Protein ILRUN (ILRUN), Gallus gallus

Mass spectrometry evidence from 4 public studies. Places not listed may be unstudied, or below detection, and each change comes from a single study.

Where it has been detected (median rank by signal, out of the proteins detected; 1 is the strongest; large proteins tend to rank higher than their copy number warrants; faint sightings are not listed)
- midbrain; rank 2700 of 5800 (1 study)
- bursa of Fabricius (Gallus gallus with Reticuloendotheliosis virus); rank 3300 of 5600 (1 study)
- DT40 cells; rank 4100 of 6100 (1 study)

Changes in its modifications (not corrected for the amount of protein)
- S215 phosphorylation (Q5F3N9): diapause (cold storage at 16 °C for about a week) vs fresh, in chicken embryos (blastoderm): 1.5× lower (n=3)
- S215 phosphorylation (Q5F3N9): 4 h incubation at 37.8 °C vs diapause, in chicken embryos (blastoderm): 2.1× higher (n=3)